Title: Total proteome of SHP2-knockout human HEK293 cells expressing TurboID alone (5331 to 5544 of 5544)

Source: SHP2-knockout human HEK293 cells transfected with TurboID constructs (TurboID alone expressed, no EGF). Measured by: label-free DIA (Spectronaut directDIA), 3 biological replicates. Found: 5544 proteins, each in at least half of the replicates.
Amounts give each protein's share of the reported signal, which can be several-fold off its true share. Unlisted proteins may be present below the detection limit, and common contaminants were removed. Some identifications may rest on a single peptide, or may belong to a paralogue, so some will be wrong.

gene	protein name	abundance (ppm)
PXDN	Peroxidasin homolog	0.086
PPIL2	RING-type E3 ubiquitin-protein ligase PPIL2	0.086
MPC1	Mitochondrial pyruvate carrier 1	0.086
NAA20	N-alpha-acetyltransferase 20	0.086
TAF9B	Transcription initiation factor TFIID subunit 9B	0.086
IARS	\Isoleucine--tRNA ligase, cytoplasmic\	0.086
PHKB	Phosphorylase b kinase regulatory subunit beta	0.085
ATG7	Ubiquitin-like modifier-activating enzyme ATG7	0.085
RELL1	RELT-like protein 1	0.085
CDK5RAP2	CDK5 regulatory subunit-associated protein 2	0.085
PTPN12	Tyrosine-protein phosphatase non-receptor type 12	0.085
MED13	Mediator of RNA polymerase II transcription subunit 13	0.085
GEMIN2	Gem-associated protein 2	0.085
CGNL1	Cingulin-like protein 1	0.085
ALG12	Dol-P-Man:Man(7)GlcNAc(2)-PP-Dol alpha-1,6-mannosyltransferase	0.085
CUSTOS	Protein CUSTOS	0.085
RXRA	Retinoic acid receptor RXR-alpha	0.085
METTL13	eEF1A lysine and N-terminal methyltransferase	0.085
MED14	Mediator of RNA polymerase II transcription subunit 14	0.085
AAK1	Uncharacterized protein FLJ45252	0.085
PLCE1	1-phosphatidylinositol 4,5-bisphosphate phosphodiesterase epsilon-1	0.085
C1D	Nuclear nucleic acid-binding protein C1D	0.085
RABGGTA	Geranylgeranyl transferase type-2 subunit alpha	0.085
GPAM	Glycerol-3-phosphate acyltransferase 1, mitochondrial	0.084
RMND5A	E3 ubiquitin-protein transferase RMND5A	0.084
SLC35A2	UDP-galactose translocator	0.084
LAMA5	Laminin subunit alpha-5	0.084
RPIA	Ribose-5-phosphate isomerase	0.084
CRTC2	CREB-regulated transcription coactivator 2	0.084
IGSF8	Immunoglobulin superfamily member 8	0.084
STARD10	START domain-containing protein 10	0.083
THAP12	52 kDa repressor of the inhibitor of the protein kinase	0.083
ZNF592	Zinc finger protein 592	0.083
ZFYVE1	Zinc finger FYVE domain-containing protein 1	0.083
CHMP2B	Charged multivesicular body protein 2b	0.083
GNL3L	Guanine nucleotide-binding protein-like 3-like protein	0.082
ATM	Serine-protein kinase ATM	0.082
BAZ1B	Tyrosine-protein kinase BAZ1B	0.082
FBXO3	F-box only protein 3	0.082
RSRC1	Serine/Arginine-related protein 53	0.082
ADAR	Double-stranded RNA-specific adenosine deaminase	0.082
ZNF277	Zinc finger protein 277	0.082
TMEM68	DGAT1/2-independent enzyme synthesizing storage lipids	0.082
TMEM41A	Transmembrane protein 41A	0.082
FAM83H	Protein FAM83H	0.082
SAMD1	Sterile alpha motif domain-containing protein 1	0.082
LARP1B	La-related protein 1B	0.082
C6orf89	Bombesin receptor-activated protein C6orf89	0.082
DNASE2	Deoxyribonuclease-2-alpha	0.082
MFSD6	Major facilitator superfamily domain-containing protein 6	0.082
CEBPZOS	Protein CEBPZOS	0.082
PNPLA8	Calcium-independent phospholipase A2-gamma	0.081
HIP1R	Huntingtin-interacting protein 1-related protein	0.081
CDCA5	Sororin	0.081
OTULINL	Inactive ubiquitin thioesterase OTULINL	0.081
RBP7	Retinoid-binding protein 7	0.081
RPRD1A	Regulation of nuclear pre-mRNA domain-containing protein 1A	0.081
UBE2H	Ubiquitin-conjugating enzyme E2 H	0.081
CEP43	Centrosomal protein 43	0.081
DNAJB4	DnaJ homolog subfamily B member 4	0.08
EPN2	Epsin-2	0.08
KIAA1143	Uncharacterized protein KIAA1143	0.08
ELP5	Elongator complex protein 5	0.08
INIP	SOSS complex subunit C	0.08
WDR55	WD repeat-containing protein 55	0.08
FTSJ1	tRNA (cytidine(32)/guanosine(34)-2'-O)-methyltransferase	0.08
TENT4B	Terminal nucleotidyltransferase 4B	0.079
MPHOSPH8	M-phase phosphoprotein 8	0.079
NEK7	Serine/threonine-protein kinase Nek7	0.079
IRF2BP1	Interferon regulatory factor 2-binding protein 1	0.079
ELOF1	Transcription elongation factor 1 homolog	0.079
KIF16B	Kinesin-like protein KIF16B	0.079
CEMIP2	Cell surface hyaluronidase CEMIP2	0.079
GLCE	D-glucuronyl C5-epimerase	0.078
GKAP1	G kinase-anchoring protein 1	0.078
ANK1	Ankyrin-1	0.078
TLE1	Transducin-like enhancer protein 1	0.078
MED27	Mediator of RNA polymerase II transcription subunit 27	0.078
DUSP12	Dual specificity protein phosphatase 12	0.078
NCAPG2	Condensin-2 complex subunit G2	0.078
IKBKB	Inhibitor of nuclear factor kappa-B kinase subunit beta	0.078
KAT6A	Histone acetyltransferase KAT6A	0.078
DNMBP	Dynamin-binding protein	0.077
TAF5	Transcription initiation factor TFIID subunit 5	0.077
PLEKHA1	Pleckstrin homology domain-containing family A member 1	0.077
SARDH	Sarcosine dehydrogenase, mitochondrial	0.077
DICER1	Endoribonuclease Dicer	0.077
PSAP	Prosaposin	0.077
REXO1L1P	Putative exonuclease GOR	0.077
ZFAND6	AN1-type zinc finger protein 6	0.077
LGALS7	Galectin-7	0.077
HINT2	Adenosine 5'-monophosphoramidase HINT2	0.077
OCLN	Occludin	0.076
RAVER2	Ribonucleoprotein PTB-binding 2	0.076
TMEM181	Transmembrane protein 181	0.076
HABP4	Intracellular hyaluronan-binding protein 4	0.076
BANF1	Barrier-to-autointegration factor	0.076
DNAJC16	DnaJ homolog subfamily C member 16	0.076
C1orf159	Uncharacterized protein C1orf159	0.076
ZNF768	Zinc finger protein 768	0.075
CLP1	Polyribonucleotide 5'-hydroxyl-kinase Clp1	0.075
KANK2	KN motif and ankyrin repeat domain-containing protein 2	0.075
AIFM2	Ferroptosis suppressor protein 1	0.074
CASC3	Protein CASC3	0.074
ALAS1	5-aminolevulinate synthase, non-specific, mitochondrial	0.074
WDR19	WD repeat-containing protein 19	0.074
NDUFAB1	Acyl carrier protein, mitochondrial	0.074
USP19	Ubiquitin carboxyl-terminal hydrolase 19	0.074
TOR3A	Torsin-3A	0.073
SAYSD1	SAYSvFN domain-containing protein 1	0.073
GJA1	Gap junction alpha-1 protein	0.073
CLN3	Battenin	0.073
NR2F6	Nuclear receptor subfamily 2 group F member 6	0.073
IFITM1/IFITM3/IFITM2	Interferon-induced transmembrane protein 1	0.073
UBE2S	Ubiquitin-conjugating enzyme E2 S	0.072
CASP2	Caspase-2	0.072
PIP4P2	Type 2 phosphatidylinositol 4,5-bisphosphate 4-phosphatase	0.072
DDX10	Probable ATP-dependent RNA helicase DDX10	0.072
RNF7	RING-box protein 2	0.072
EP300	Histone acetyltransferase p300	0.072
EIF2AK4	eIF-2-alpha kinase GCN2	0.071
ZC3H7B	Zinc finger CCCH domain-containing protein 7B	0.071
AFTPH	Aftiphilin	0.071
TYSND1	Peroxisomal leader peptide-processing protease	0.071
COX14	Cytochrome c oxidase assembly protein COX14	0.071
WASHC2C	WASH complex subunit 2C	0.071
RABAC1	Prenylated Rab acceptor protein 1	0.071
ITGA1	Integrin alpha-1	0.071
TMEM164	Transmembrane protein 164	0.07
AUH	Methylglutaconyl-CoA hydratase, mitochondrial	0.07
PFN3	Profilin-3	0.07
ALG3	Dol-P-Man:Man(5)GlcNAc(2)-PP-Dol alpha-1,3-mannosyltransferase	0.07
PEAK1	Inactive tyrosine-protein kinase PEAK1	0.07
ANAPC11	Anaphase-promoting complex subunit 11	0.07
ZWINT	Outer kinetochore KNL1 complex subunit ZWINT	0.07
PTPRK	Receptor-type tyrosine-protein phosphatase kappa	0.07
TDP2	Tyrosyl-DNA phosphodiesterase 2	0.069
SUOX	Sulfite oxidase, mitochondrial	0.069
TCEAL4	Transcription elongation factor A protein-like 4	0.069
KDM5C	Lysine-specific demethylase 5C	0.069
PDZD8	PDZ domain-containing protein 8	0.069
SH3KBP1	SH3 domain-containing kinase-binding protein 1	0.069
WDR75	WD repeat-containing protein 75	0.068
NLRP4	NACHT, LRR and PYD domains-containing protein 4	0.067
TDP1	Tyrosyl-DNA phosphodiesterase 1	0.067
HIF1AN	Hypoxia-inducible factor 1-alpha inhibitor	0.067
LAIR1	Leukocyte-associated immunoglobulin-like receptor 1	0.067
TMEM120A	Transmembrane protein 120A	0.067
PDCD2L	Programmed cell death protein 2-like	0.067
GOLGA7	Golgin subfamily A member 7	0.066
OR13G1	Olfactory receptor 13G1	0.066
GLB1L2	Beta-galactosidase-1-like protein 2	0.066
TNFRSF10A	Tumor necrosis factor receptor superfamily member 10A	0.066
SULT2B1	Sulfotransferase 2B1	0.065
SLC25A40	Mitochondrial glutathione transporter SLC25A40	0.064
PCDH9	Protocadherin-9	0.064
TSEN15	tRNA-splicing endonuclease subunit Sen15	0.064
YIPF2	Protein YIPF2	0.064
LRRC8A	Volume-regulated anion channel subunit LRRC8A	0.063
TMUB2	Transmembrane and ubiquitin-like domain-containing protein 2	0.063
ELAPOR2	Endosome/lysosome-associated apoptosis and autophagy regulator family member 2	0.062
ERCC6	DNA excision repair protein ERCC-6	0.062
SLC2A3/SLC2A14	Solute carrier family 2, facilitated glucose transporter member 3	0.062
TMEM163	Transmembrane protein 163	0.062
LIN37	Protein lin-37 homolog	0.061
COMMD9	COMM domain-containing protein 9	0.061
IBTK	Inhibitor of Bruton tyrosine kinase	0.06
MYL6B	Myosin light chain 6B	0.06
ALG8	Dolichyl pyrophosphate Glc1Man9GlcNAc2 alpha-1,3-glucosyltransferase	0.06
KHDC4	KH homology domain-containing protein 4	0.06
NFU1	NFU1 iron-sulfur cluster scaffold homolog, mitochondrial	0.06
IRAK4	Interleukin-1 receptor-associated kinase 4	0.059
POLR3K	DNA-directed RNA polymerase III subunit RPC10	0.058
EYS	Protein eyes shut homolog	0.058
DPH2	2-(3-amino-3-carboxypropyl)histidine synthase subunit 2	0.058
COQ7	NADPH-dependent 3-demethoxyubiquinone 3-hydroxylase, mitochondrial	0.058
ARHGAP8	Rho GTPase-activating protein 8	0.058
ARHGAP12	Rho GTPase-activating protein 12	0.058
SPDL1	Protein Spindly	0.058
ZPR1	Zinc finger protein ZPR1	0.058
GPAT3	Glycerol-3-phosphate acyltransferase 3	0.057
KIAA1549L	UPF0606 protein KIAA1549L	0.057
RTN2	Reticulon-2	0.057
USP13	Ubiquitin carboxyl-terminal hydrolase 13	0.056
HECTD4	Probable E3 ubiquitin-protein ligase HECTD4	0.056
BCL2L13	Bcl-2-like protein 13	0.055
HID1	Protein HID1	0.055
XRN1	5'-3' exoribonuclease 1	0.055
CEP170B	Centrosomal protein of 170 kDa protein B	0.055
SYF2	Pre-mRNA-splicing factor SYF2	0.053
MTIF3	Translation initiation factor IF-3, mitochondrial	0.052
SP2	Transcription factor Sp2	0.051
TUBGCP6	Gamma-tubulin complex component 6	0.05
SHPRH	E3 ubiquitin-protein ligase SHPRH	0.05
ACP6	Lysophosphatidic acid phosphatase type 6	0.05
TBC1D29	Putative TBC1 domain family member 29	0.05
PHYKPL	5-phosphohydroxy-L-lysine phospho-lyase	0.049
TXNDC15	Thioredoxin domain-containing protein 15	0.049
LRRC4B	Leucine-rich repeat-containing protein 4B	0.049
NFAT5	Nuclear factor of activated T-cells 5	0.046
TPM3	Tropomyosin alpha-3 chain	0.046
NSMCE3	Non-structural maintenance of chromosomes element 3 homolog	0.046
SDE2	Splicing regulator SDE2	0.044
RAD51	DNA repair protein RAD51 homolog 1	0.044
NAXD	ATP-dependent (S)-NAD(P)H-hydrate dehydratase	0.044
SLC35B4	Nucleotide sugar transporter SLC35B4	0.043
TBC1D10B	TBC1 domain family member 10B	0.042
LDHC	L-lactate dehydrogenase C chain	0.042
CAB39L	Calcium-binding protein 39-like	0.038
LZTS2	Leucine zipper putative tumor suppressor 2	0.036
ATXN7L3	Ataxin-7-like protein 3	0.035
STK11IP	Serine/threonine-protein kinase 11-interacting protein	0.035
ARHGAP45	Rho GTPase-activating protein 45	0.031
DNTTIP2	Deoxynucleotidyltransferase terminal-interacting protein 2	0.024